Title: Danio rerio RNA binding motif protein 12B (rbm12b)

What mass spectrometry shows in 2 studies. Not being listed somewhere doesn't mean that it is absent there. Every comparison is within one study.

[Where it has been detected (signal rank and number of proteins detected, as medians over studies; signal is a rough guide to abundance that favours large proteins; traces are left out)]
* atrium	no. 3000 of 5300 (1 study)
* ventricle	no. 3000 of 5000 (1 study)
* larval trunk	no. 3900 of 6800 (1 study)